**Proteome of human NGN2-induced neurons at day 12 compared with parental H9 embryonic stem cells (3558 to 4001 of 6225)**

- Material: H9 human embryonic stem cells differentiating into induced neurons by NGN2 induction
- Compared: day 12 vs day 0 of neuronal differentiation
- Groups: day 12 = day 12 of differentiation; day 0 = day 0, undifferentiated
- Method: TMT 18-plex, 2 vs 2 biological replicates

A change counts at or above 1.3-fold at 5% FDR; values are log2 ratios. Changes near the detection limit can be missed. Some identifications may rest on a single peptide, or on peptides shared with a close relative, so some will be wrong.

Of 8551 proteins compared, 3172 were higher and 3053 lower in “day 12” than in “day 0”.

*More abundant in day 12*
gene,name,log2_ratio
RPS6KA5,Ribosomal protein S6 kinase alpha-5,+1.0
PRKX,cAMP-dependent protein kinase catalytic subunit PRKX,+1.0
USP12,Ubiquitin carboxyl-terminal hydrolase 12,+1.0
DGKA,Diacylglycerol kinase alpha,+1.0
ABCC10,ATP-binding cassette sub-family C member 10,+1.0
DRAM2,DNA damage-regulated autophagy modulator protein 2,+1.0
NDUFV1,"NADH dehydrogenase [ubiquinone] flavoprotein 1, mitochondrial",+1.0
SLC12A6,Solute carrier family 12 member 6,+1.0
PRMT6,Protein arginine N-methyltransferase 6,+1.0
MICALL1,MICAL-like protein 1,+1.0
KICS2,KICSTOR subunit 2,+1.0
NT5C2,Cytosolic purine 5'-nucleotidase,+1.0
SPTAN1,"Spectrin alpha chain, non-erythrocytic 1",+1.0
RTL8B,Retrotransposon Gag-like protein 8B,+1.0
SIAE,Sialate O-acetylesterase,+1.0
FAM114A2,Protein FAM114A2,+1.0
PLD3,5'-3' exonuclease PLD3,+1.0
MMAB,Corrinoid adenosyltransferase MMAB,+1.0
NEK1,Serine/threonine-protein kinase Nek1,+1.0
SENP8,Sentrin-specific protease 8,+1.0
SCMH1,Polycomb protein SCMH1,+1.0
ARPP19,cAMP-regulated phosphoprotein 19,+1.0
GNAQ,Guanine nucleotide-binding protein G(q) subunit alpha,+1.0
TAF5L,TAF5-like RNA polymerase II p300/CBP-associated factor-associated factor 65 kDa subunit 5L,+1.0
ZSWIM8,Zinc finger SWIM domain-containing protein 8,+1.0
MOB2,MOB kinase activator 2,+1.0
MAP7D1,MAP7 domain-containing protein 1,+1.0
GPR161,G-protein coupled receptor 161,+1.0
VPS16,Vacuolar protein sorting-associated protein 16 homolog,+1.0
SHOC2,Leucine-rich repeat protein SHOC-2,+1.0
WDR17,WD repeat-containing protein 17,+1.0
UBASH3B,Ubiquitin-associated and SH3 domain-containing protein B,+1.0
VPS35L,VPS35 endosomal protein-sorting factor-like,+1.0
FMC1,Protein FMC1 homolog,+1.0
ATP6V1B1,"V-type proton ATPase subunit B, kidney isoform",+1.0
STAM2,Signal transducing adapter molecule 2,+1.0
USP5,Ubiquitin carboxyl-terminal hydrolase 5,+1.0
UQCC6,Ubiquinol-cytochrome c reductase complex assembly factor 6,+1.0
SNX13,Sorting nexin-13,+1.0
VPS13C,Intermembrane lipid transfer protein VPS13C,+1.0
PREPL,Prolyl endopeptidase-like,+1.0
SLC35A5,UDP-sugar transporter protein SLC35A5,+1.0
NFATC4,"Nuclear factor of activated T-cells, cytoplasmic 4",+1.0
HSD17B11,Estradiol 17-beta-dehydrogenase 11,+1.0
CTDNEP1,CTD nuclear envelope phosphatase 1,+1.0
ACVR1B,Activin receptor type-1B,+1.0
RMDN1,Regulator of microtubule dynamics protein 1,+1.0
AREL1,Apoptosis-resistant E3 ubiquitin protein ligase 1,+1.0
TERF2,Telomeric repeat-binding factor 2,+1.0
TMEM63B,"Isoform of Q5T3F8, CSC1-like protein 2",+1.0
TMEM260,Protein O-mannosyl-transferase TMEM260,+1.0
NEDD4,E3 ubiquitin-protein ligase NEDD4,+1.0
CEP250,Centrosome-associated protein CEP250,+1.0
RPRD1B,Regulation of nuclear pre-mRNA domain-containing protein 1B,+1.0
HARS1,"Histidine--tRNA ligase, cytoplasmic",+1.0
TMEM11,"Transmembrane protein 11, mitochondrial",+1.0
GJC1,Gap junction gamma-1 protein,+1.0
ACTR3,Actin-related protein 3,+1.0
KCTD17,BTB/POZ domain-containing protein KCTD17,+1.0
HEXD,Hexosaminidase D,+1.0
SPAG9,C-Jun-amino-terminal kinase-interacting protein 4,+1.0
VPS51,Vacuolar protein sorting-associated protein 51 homolog,+1.0
CAPZA1,F-actin-capping protein subunit alpha-1,+1.0
PCMTD1,Protein-L-isoaspartate O-methyltransferase domain-containing protein 1,+1.0
FAM20B,Glycosaminoglycan xylosylkinase,+1.0
IRGQ,Immunity-related GTPase family Q protein,+1.0
GRIPAP1,GRIP1-associated protein 1,+1.0
ITGA4,Integrin alpha-4,+1.0
GGA1,ADP-ribosylation factor-binding protein GGA1,+1.0
CMTM6,CKLF-like MARVEL transmembrane domain-containing protein 6,+1.0
DIXDC1,Dixin,+1.0
CALCOCO1,Calcium-binding and coiled-coil domain-containing protein 1,+1.0
COX7C,"Cytochrome c oxidase subunit 7C, mitochondrial",+1.0
RCOR3,REST corepressor 3,+1.0
TP53BP1,TP53-binding protein 1,+1.0
CLDND1,Claudin domain-containing protein 1,+1.0
RPA3,Replication protein A 14 kDa subunit,+1.0
RAB39B,Ras-related protein Rab-39B,+1.0
HMBOX1,Homeobox-containing protein 1,+1.0
MTMR6,"Phosphatidylinositol-3,5-bisphosphate 3-phosphatase MTMR6",+1.0
GSN,Gelsolin,+1.0
NDRG2,Protein NDRG2,+1.0
MT-ATP8,ATP synthase F(0) complex subunit 8,+1.0
ADAT1,tRNA-specific adenosine deaminase 1,+1.0
ARL8A,ADP-ribosylation factor-like protein 8A,+1.0
ACADSB,"Short/branched chain specific acyl-CoA dehydrogenase, mitochondrial",+1.0
TSC2,Tuberin,+1.0
VPS18,Vacuolar protein sorting-associated protein 18 homolog,+1.0
FUT8,"Alpha-(1,6)-fucosyltransferase",+1.0
MAGI3,"Membrane-associated guanylate kinase, WW and PDZ domain-containing protein 3",+1.0
RO60,RNA-binding protein RO60,+1.0
DYNC1H1,Cytoplasmic dynein 1 heavy chain 1,+0.9
RBM18,Probable RNA-binding protein 18,+0.9
PRKAB1,5'-AMP-activated protein kinase subunit beta-1,+0.9
PAFAH1B1,Platelet-activating factor acetylhydrolase IB subunit beta,+0.9
GRAMD4,GRAM domain-containing protein 4,+0.9
HSPA13,Heat shock 70 kDa protein 13,+0.9
NT5DC2,5'-nucleotidase domain-containing protein 2,+0.9
SFXN1,Sideroflexin-1,+0.9
ALG3,"Dol-P-Man:Man(5)GlcNAc(2)-PP-Dol alpha-1,3-mannosyltransferase",+0.9
EEPD1,Endonuclease/exonuclease/phosphatase family domain-containing protein 1,+0.9
CCDC97,Coiled-coil domain-containing protein 97,+0.9
RALBP1,RalA-binding protein 1,+0.9
CHD9,Chromodomain-helicase-DNA-binding protein 9,+0.9
PSMF1,Proteasome inhibitor PI31 subunit,+0.9
SGSM3,Small G protein signaling modulator 3,+0.9
PSMD10,26S proteasome non-ATPase regulatory subunit 10,+0.9
TMEM185B,Transmembrane protein 185B,+0.9
PHTF2,Protein PHTF2,+0.9
IQSEC2,IQ motif and SEC7 domain-containing protein 2,+0.9
ATF2,Cyclic AMP-dependent transcription factor ATF-2,+0.9
MCOLN1,Mucolipin-1,+0.9
GOLGA7B,Golgin subfamily A member 7B,+0.9
ARL8B,ADP-ribosylation factor-like protein 8B,+0.9
COX6C,Cytochrome c oxidase subunit 6C,+0.9
VPS26C,Vacuolar protein sorting-associated protein 26C,+0.9
UFL1,E3 UFM1-protein ligase 1,+0.9
MAST4,Microtubule-associated serine/threonine-protein kinase 4,+0.9
CHIC2,Cysteine-rich hydrophobic domain-containing protein 2,+0.9
NFKB2,Nuclear factor NF-kappa-B p100 subunit,+0.9
ERN1,Serine/threonine-protein kinase/endoribonuclease IRE1,+0.9
WASH2P,WAS protein family homolog 2,+0.9
RAB39A,Ras-related protein Rab-39A,+0.9
MAPK1,Mitogen-activated protein kinase 1,+0.9
RBM15B,Putative RNA-binding protein 15B,+0.9
VPS25,Vacuolar protein-sorting-associated protein 25,+0.9
PFDN5,Prefoldin subunit 5,+0.9
GNAI1,Guanine nucleotide-binding protein G(i) subunit alpha-1,+0.9
SH3PXD2B,SH3 and PX domain-containing protein 2B,+0.9
VAMP4,Vesicle-associated membrane protein 4,+0.9
ABRAXAS2,BRISC complex subunit Abraxas 2,+0.9
RFX5,DNA-binding protein RFX5,+0.9
SH2B2,SH2B adapter protein 2,+0.9
TNFRSF10B,Tumor necrosis factor receptor superfamily member 10B,+0.9
WDR7,WD repeat-containing protein 7,+0.9
TBC1D10A,TBC1 domain family member 10A,+0.9
RMND1,Required for meiotic nuclear division protein 1 homolog,+0.9
ZFYVE27,Protrudin,+0.9
CD82,CD82 antigen,+0.9
BCAT2,"Branched-chain-amino-acid aminotransferase, mitochondrial",+0.9
PBK,Lymphokine-activated killer T-cell-originated protein kinase,+0.9
SEL1L,Protein sel-1 homolog 1,+0.9
CAMKK1,Calcium/calmodulin-dependent protein kinase kinase 1,+0.9
USE1,Vesicle transport protein USE1,+0.9
FBRS,Probable fibrosin-1,+0.9
GLUD1,"Glutamate dehydrogenase 1, mitochondrial",+0.9
ABL2,Tyrosine-protein kinase ABL2,+0.9
MCEE,"Methylmalonyl-CoA epimerase, mitochondrial",+0.9
PPP1R21,Protein phosphatase 1 regulatory subunit 21,+0.9
ATG7,Ubiquitin-like modifier-activating enzyme ATG7,+0.9
OSGEPL1,"tRNA N6-adenosine threonylcarbamoyltransferase, mitochondrial",+0.9
CDK5RAP3,CDK5 regulatory subunit-associated protein 3,+0.9
INSM1,Insulinoma-associated protein 1,+0.9
MARK1,Serine/threonine-protein kinase MARK1,+0.9
KIAA0930,Uncharacterized protein KIAA0930,+0.9
AKAP7,A-kinase anchor protein 7 isoform gamma,+0.9
BLOC1S1,Biogenesis of lysosome-related organelles complex 1 subunit 1,+0.9
MICOS13,MICOS complex subunit MIC13,+0.9
HMGCL,"Hydroxymethylglutaryl-CoA lyase, mitochondrial",+0.9
H1-4,Histone H1.4,+0.9
VAC14,Protein VAC14 homolog,+0.9
SOX9,Transcription factor SOX-9,+0.9
RNPEPL1,Aminopeptidase RNPEPL1,+0.9
OXCT1,"Succinyl-CoA:3-ketoacid coenzyme A transferase 1, mitochondrial",+0.9
MTCH2,Mitochondrial carrier homolog 2,+0.9
PIK3R3,Phosphatidylinositol 3-kinase regulatory subunit gamma,+0.9
NAALAD2,N-acetylated-alpha-linked acidic dipeptidase 2,+0.9
MAPK9,Mitogen-activated protein kinase 9,+0.9
NDUFA10,"NADH dehydrogenase [ubiquinone] 1 alpha subcomplex subunit 10, mitochondrial",+0.9
SYNGAP1,Ras/Rap GTPase-activating protein SynGAP,+0.9
VPS39,Vam6/Vps39-like protein,+0.9
AP1M1,AP-1 complex subunit mu-1,+0.9
MAP3K1,Mitogen-activated protein kinase kinase kinase 1,+0.9
SLC26A2,Sulfate transporter,+0.9
SOD2,"Superoxide dismutase [Mn], mitochondrial",+0.9
TMEM126A,Transmembrane protein 126A,+0.9
MTMR9,Myotubularin-related protein 9,+0.9
CORO1B,Coronin-1B,+0.9
MINPP1,Multiple inositol polyphosphate phosphatase 1,+0.9
RETREG2,Reticulophagy regulator 2,+0.9
ZFYVE1,Zinc finger FYVE domain-containing protein 1,+0.9
FCHSD2,F-BAR and double SH3 domains protein 2,+0.9
TLE1,Transducin-like enhancer protein 1,+0.9
GYS1,"Glycogen [starch] synthase, muscle",+0.9
CHD3,Chromodomain-helicase-DNA-binding protein 3,+0.9
FAM98C,Protein FAM98C,+0.9
NUDT10,Diphosphoinositol polyphosphate phosphohydrolase 3-alpha,+0.9
UBQLN1,Ubiquilin-1,+0.9
EIF4A2,Eukaryotic initiation factor 4A-II,+0.9
ZNF316,Zinc finger protein 316,+0.9
TMEM104,Transmembrane protein 104,+0.9
HARS2,"Histidine--tRNA ligase, mitochondrial",+0.9
CLCN3,H(+)/Cl(-) exchange transporter 3,+0.9
BAZ2B,Bromodomain adjacent to zinc finger domain protein 2B,+0.9
PAM,Peptidyl-glycine alpha-amidating monooxygenase,+0.9
PUDP,Pseudouridine-5'-phosphatase,+0.9
SNX14,Sorting nexin-14,+0.9
SENP5,Sentrin-specific protease 5,+0.9
JUND,Transcription factor JunD,+0.9
EXOC8,Exocyst complex component 8,+0.9
ZCCHC17,Zinc finger CCHC domain-containing protein 17,+0.9
HINT3,Adenosine 5'-monophosphoramidase HINT3,+0.9
EPS15L1,Epidermal growth factor receptor substrate 15-like 1,+0.9
KHDRBS3,"KH domain-containing, RNA-binding, signal transduction-associated protein 3",+0.9
RAB14,Ras-related protein Rab-14,+0.9
SH3GL2,Endophilin-A1,+0.9
SLAIN2,SLAIN motif-containing protein 2,+0.9
CYRIB,CYFIP-related Rac1 interactor B,+0.9
PLBD2,Putative phospholipase B-like 2,+0.9
RCN2,Reticulocalbin-2,+0.9
CDH4,Cadherin-4,+0.9
FAM131B,Protein FAM131B,+0.9
SLC25A24,Mitochondrial adenyl nucleotide antiporter SLC25A24,+0.9
ST3GAL2,"CMP-N-acetylneuraminate-beta-galactosamide-alpha-2,3-sialyltransferase 2",+0.9
WDFY3,WD repeat and FYVE domain-containing protein 3,+0.9
SACS,Sacsin,+0.9
IFT20,Intraflagellar transport protein 20 homolog,+0.9
PBXIP1,Pre-B-cell leukemia transcription factor-interacting protein 1,+0.9
SPIN3,Spindlin-3,+0.9
MIGA2,Mitoguardin 2,+0.9
DYNLRB1,Dynein light chain roadblock-type 1,+0.9
MFF,Mitochondrial fission factor,+0.9

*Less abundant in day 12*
gene,protein_name,log2_ratio
SPDL1,Protein Spindly,-0.9
STXBP3,Syntaxin-binding protein 3,-0.9
RFC4,Replication factor C subunit 4,-0.9
SGO1,Shugoshin 1,-0.9
DTX2,Probable E3 ubiquitin-protein ligase DTX2,-0.9
TRAP1,"Heat shock protein 75 kDa, mitochondrial",-0.9
NCAPH,Condensin complex subunit 2,-0.9
DOCK4,Dedicator of cytokinesis protein 4,-0.9
EIF4G1,Eukaryotic translation initiation factor 4 gamma 1,-0.9
BRWD1,Bromodomain and WD repeat-containing protein 1,-0.9
DDX41,Probable ATP-dependent RNA helicase DDX41,-0.9
BGN,Biglycan,-0.9
RBFA,"Putative ribosome-binding factor A, mitochondrial",-0.9
WDR33,pre-mRNA 3' end processing protein WDR33,-0.9
MSMO1,Methylsterol monooxygenase 1,-0.9
TRERF1,Transcriptional-regulating factor 1,-0.9
MKNK1,MAP kinase-interacting serine/threonine-protein kinase 1,-0.9
SNX5,Sorting nexin-5,-0.9
EIF3CL,Eukaryotic translation initiation factor 3 subunit C-like protein,-0.9
HSP90B1,Endoplasmin,-0.9
COCH,Cochlin,-0.9
AMT,"Aminomethyltransferase, mitochondrial",-0.9
MKLN1,Muskelin,-0.9
OBSL1,Obscurin-like protein 1,-0.9
LIPA,Lysosomal acid lipase/cholesteryl ester hydrolase,-0.9
ARHGAP12,Rho GTPase-activating protein 12,-0.9
ZNF770,Zinc finger protein 770,-0.9
PHF20,PHD finger protein 20,-0.9
PGAP6,Post-GPI attachment to proteins factor 6,-0.9
CHM,Rab proteins geranylgeranyltransferase component A 1,-0.9
GTF2H1,General transcription factor IIH subunit 1,-0.9
TOPORS,E3 ubiquitin-protein ligase Topors,-0.9
CDC37L1,Hsp90 co-chaperone Cdc37-like 1,-0.9
CACHD1,VWFA and cache domain-containing protein 1,-0.9
ADCY2,Adenylate cyclase type 2,-0.9
ROPN1L,Ropporin-1-like protein,-0.9
USP42,Ubiquitin carboxyl-terminal hydrolase 42,-0.9
TIMM44,Mitochondrial import inner membrane translocase subunit TIM44,-0.9
TMEM109,Voltage-gated monoatomic cation channel TMEM109,-0.9
SCNM1,Sodium channel modifier 1,-0.9
LMO4,LIM domain transcription factor LMO4,-0.9
ACTR5,Actin-related protein 5,-0.9
GAR1,H/ACA ribonucleoprotein complex subunit 1,-0.9
ADI1,Acireductone dioxygenase,-0.9
ARHGEF1,Rho guanine nucleotide exchange factor 1,-0.9
TOM1L1,TOM1-like protein 1,-0.9
TMEM87A,Transmembrane protein 87A,-0.9
MTG1,Mitochondrial ribosome-associated GTPase 1,-0.9
ITM2B,Integral membrane protein 2B,-0.9
MCM6,DNA replication licensing factor MCM6,-0.9
TRIP13,Pachytene checkpoint protein 2 homolog,-0.9
FAM193B,Protein FAM193B,-0.9
SEC14L1,SEC14-like protein 1,-0.9
ARHGEF40,Rho guanine nucleotide exchange factor 40,-0.9
DUSP16,Dual specificity protein phosphatase 16,-0.9
NUP93,Nuclear pore complex protein Nup93,-0.9
TRMT13,tRNA:m(4)X modification enzyme TRM13 homolog,-0.9
NEPRO,Nucleolus and neural progenitor protein,-0.9
DUSP23,Dual specificity protein phosphatase 23,-0.9
FPGS,"Folylpolyglutamate synthase, mitochondrial",-0.9
MERTK,Tyrosine-protein kinase Mer,-0.9
FABP5,Fatty acid-binding protein 5,-0.9
CWC22,Pre-mRNA-splicing factor CWC22 homolog,-0.9
SLIRP,"SRA stem-loop-interacting RNA-binding protein, mitochondrial",-0.9
ABCE1,ATP-binding cassette sub-family E member 1,-0.9
TRMT6,tRNA (adenine(58)-N(1))-methyltransferase non-catalytic subunit TRM6,-0.9
TELO2,Telomere length regulation protein TEL2 homolog,-0.9
SYT2,Synaptotagmin-2,-0.9
CTSV,Cathepsin L2,-0.9
N4BP2L1,NEDD4-binding protein 2-like 1,-0.9
EPHX1,Epoxide hydrolase 1,-0.9
RBM27,RNA-binding protein 27,-0.9
ATAD3A,ATPase family AAA domain-containing protein 3A,-0.9
LGALS3BP,Galectin-3-binding protein,-0.9
BAG2,BAG family molecular chaperone regulator 2,-0.9
MMADHC,Cobalamin trafficking protein CblD,-0.9
CNK3/IPCEF1,CNK3/IPCEF1 fusion protein,-0.9
SRRM2,Serine/arginine repetitive matrix protein 2,-0.9
PTPN2,Tyrosine-protein phosphatase non-receptor type 2,-0.9
SAMHD1,Deoxynucleoside triphosphate triphosphohydrolase SAMHD1,-0.9
ARFIP2,Arfaptin-2,-0.9
LRRCC1,Leucine-rich repeat and coiled-coil domain-containing protein 1,-0.9
EEF1G,Elongation factor 1-gamma,-0.9
SNUPN,Snurportin-1,-0.9
CCDC88C,Protein Daple,-0.9
MGAT4B,"Alpha-1,3-mannosyl-glycoprotein 4-beta-N-acetylglucosaminyltransferase B",-0.9
CREG1,Protein CREG1,-0.9
ABCB8,Mitochondrial potassium channel ATP-binding subunit,-0.9
DHX36,ATP-dependent DNA/RNA helicase DHX36,-0.9
SDF4,45 kDa calcium-binding protein,-0.9
HMBS,Porphobilinogen deaminase,-0.9
GMPPA,Mannose-1-phosphate guanylyltransferase regulatory subunit alpha,-0.9
MRPL41,Large ribosomal subunit protein mL41,-0.9
PIH1D1,PIH1 domain-containing protein 1,-0.9
PABPC1,Polyadenylate-binding protein 1,-0.9
EIF4B,Eukaryotic translation initiation factor 4B,-0.9
FAM136A,Protein FAM136A,-0.9
TMEM214,Transmembrane protein 214,-0.9
HMCN1,Hemicentin-1,-0.9
TFE3,Transcription factor E3,-0.9
STK17B,Serine/threonine-protein kinase 17B,-0.9
MITD1,MIT domain-containing protein 1,-0.9
GPI,Glucose-6-phosphate isomerase,-0.9
PIK3AP1,Phosphoinositide 3-kinase adapter protein 1,-0.9
GLMN,Glomulin,-0.9
LGMN,Legumain,-0.9
SGMS1,Phosphatidylcholine:ceramide cholinephosphotransferase 1,-0.9
RIOX2,Ribosomal oxygenase 2,-0.9
CECR2,Chromatin remodeling regulator CECR2,-0.9
MTMR10,Myotubularin-related protein 10,-0.9
CCNF,Cyclin-F,-0.9
PPA1,Inorganic pyrophosphatase,-0.9
BRAP,BRCA1-associated protein,-0.9
NOTCH1,Neurogenic locus notch homolog protein 1,-0.9
ELOA,Elongin-A,-0.9
GIGYF2,GRB10-interacting GYF protein 2,-0.9
FAM241B,Protein FAM241B,-0.9
GEMIN8,Gem-associated protein 8,-0.9
SNTA1,Alpha-1-syntrophin,-0.9
PPT1,Palmitoyl-protein thioesterase 1,-0.8
LARP1,La-related protein 1,-0.8
AFAP1L1,Actin filament-associated protein 1-like 1,-0.8
TONSL,Tonsoku-like protein,-0.8
RPS24,Small ribosomal subunit protein eS24,-0.8
EMC9,ER membrane protein complex subunit 9,-0.8
DHX29,ATP-dependent RNA helicase DHX29,-0.8
CAAP1,Caspase activity and apoptosis inhibitor 1,-0.8
PRPF40A,Pre-mRNA-processing factor 40 homolog A,-0.8
ZNF460,Zinc finger protein 460,-0.8
MRPL50,Large ribosomal subunit protein mL50,-0.8
CHEK2,Serine/threonine-protein kinase Chk2,-0.8
THOC2,THO complex subunit 2,-0.8
FLII,Protein flightless-1 homolog,-0.8
TOP3B,DNA topoisomerase 3-beta-1,-0.8
NSUN5,28S rRNA (cytosine-C(5))-methyltransferase,-0.8
CD83,CD83 antigen,-0.8
LRIF1,Ligand-dependent nuclear receptor-interacting factor 1,-0.8
MRPL12,Large ribosomal subunit protein bL12m,-0.8
PTPMT1,Phosphatidylglycerophosphatase and protein-tyrosine phosphatase 1,-0.8
ALDH1B1,"Aldehyde dehydrogenase X, mitochondrial",-0.8
HSPH1,Heat shock protein 105 kDa,-0.8
C2CD4C,C2 calcium-dependent domain-containing protein 4C,-0.8
NOCT,Nocturnin,-0.8
DHCR7,7-dehydrocholesterol reductase,-0.8
MRPS34,Small ribosomal subunit protein mS34,-0.8
ZDHHC22,Palmitoyltransferase ZDHHC22,-0.8
MPHOSPH6,M-phase phosphoprotein 6,-0.8
MOSPD1,Motile sperm domain-containing protein 1,-0.8
BRD2,Bromodomain-containing protein 2,-0.8
NAMPT,Nicotinamide phosphoribosyltransferase,-0.8
HSPBP1,Hsp70-binding protein 1,-0.8
ART5,Ecto-ADP-ribosyltransferase 5,-0.8
SRD5A3,Polyprenal reductase,-0.8
TOP3A,DNA topoisomerase 3-alpha,-0.8
BUD23,18S rRNA (guanine-N(7))-methyltransferase,-0.8
CHD1L,Chromodomain-helicase-DNA-binding protein 1-like,-0.8
BRD7,Bromodomain-containing protein 7,-0.8
SET,Protein SET,-0.8
MRPS18B,Small ribosomal subunit protein mS40,-0.8
GCN1,Stalled ribosome sensor GCN1,-0.8
ARHGAP1,Rho GTPase-activating protein 1,-0.8
ADAR,Double-stranded RNA-specific adenosine deaminase,-0.8
SERPINB9,Serpin B9,-0.8
CDCA8,Borealin,-0.8
RALA,Ras-related protein Ral-A,-0.8
OXA1L,Mitochondrial inner membrane protein OXA1L,-0.8
APEH,Acylamino-acid-releasing enzyme,-0.8
TRIM71,E3 ubiquitin-protein ligase TRIM71,-0.8
ARID3B,AT-rich interactive domain-containing protein 3B,-0.8
SLC7A5,Large neutral amino acids transporter small subunit 1,-0.8
RPS12,Small ribosomal subunit protein eS12,-0.8
USP14,Ubiquitin carboxyl-terminal hydrolase 14,-0.8
IDH1,Isocitrate dehydrogenase [NADP] cytoplasmic,-0.8
UBE2O,(E3-independent) E2 ubiquitin-conjugating enzyme,-0.8
PPIF,"Peptidyl-prolyl cis-trans isomerase F, mitochondrial",-0.8
POLA1,DNA polymerase alpha catalytic subunit,-0.8
TYW1,S-adenosyl-L-methionine-dependent tRNA 4-demethylwyosine synthase TYW1,-0.8
THOC7,THO complex subunit 7,-0.8
KDM2A,Lysine-specific demethylase 2A,-0.8
XRCC4,DNA repair protein XRCC4,-0.8
MRPL49,Large ribosomal subunit protein mL49,-0.8
METTL5,rRNA N(6)-adenosine-methyltransferase METTL5,-0.8
LMTK2,Serine/threonine-protein kinase LMTK2,-0.8
PELP1,"Proline-, glutamic acid- and leucine-rich protein 1",-0.8
SWI5,DNA repair protein SWI5 homolog,-0.8
TMEM59,Transmembrane protein 59,-0.8
GFER,FAD-linked sulfhydryl oxidase ALR,-0.8
ADPRH,ADP-ribosylhydrolase ARH1,-0.8
FOXRED1,FAD-dependent oxidoreductase domain-containing protein 1,-0.8
BRD4,Bromodomain-containing protein 4,-0.8
EIF2A,Eukaryotic translation initiation factor 2A,-0.8
TMA7,Translation machinery-associated protein 7,-0.8
SMARCA1,SWI/SNF-related matrix-associated actin-dependent regulator of chromatin subfamily A member 1,-0.8
TPMT,Thiopurine S-methyltransferase,-0.8
TTLL5,Tubulin polyglutamylase TTLL5,-0.8
NAA16,"N-alpha-acetyltransferase 16, NatA auxiliary subunit",-0.8
PTCD3,Small ribosomal subunit protein mS39,-0.8
LOXL2,Lysyl oxidase homolog 2,-0.8
ADSS1,Adenylosuccinate synthetase isozyme 1,-0.8
ZWINT,Outer kinetochore KNL1 complex subunit ZWINT,-0.8
SFSWAP,"Splicing factor, suppressor of white-apricot homolog",-0.8
SEMA4D,Semaphorin-4D,-0.8
WWC3,Protein WWC3,-0.8
PASK,PAS domain-containing serine/threonine-protein kinase,-0.8
EIF4A1,Eukaryotic initiation factor 4A-I,-0.8
KLHDC2,Kelch domain-containing protein 2,-0.8
MED15,Mediator of RNA polymerase II transcription subunit 15,-0.8
PJA1,E3 ubiquitin-protein ligase Praja-1,-0.8
PTPN12,Tyrosine-protein phosphatase non-receptor type 12,-0.8
DMAC1,Distal membrane-arm assembly complex protein 1,-0.8
SPPL2B,Signal peptide peptidase-like 2B,-0.8
SCO1,"Protein SCO1 homolog, mitochondrial",-0.8
CWF19L2,CWF19-like protein 2,-0.8
EIF3E,Eukaryotic translation initiation factor 3 subunit E,-0.8
NSUN4,5-cytosine rRNA methyltransferase NSUN4,-0.8
LPCAT1,Lysophosphatidylcholine acyltransferase 1,-0.8
PRDM5,PR domain zinc finger protein 5,-0.8
IPO5,Importin-5,-0.8
UHRF2,E3 ubiquitin-protein ligase UHRF2,-0.8
ZNF397,Zinc finger protein 397,-0.8
PCM1,Pericentriolar material 1 protein,-0.8
ACP6,Lysophosphatidic acid phosphatase type 6,-0.8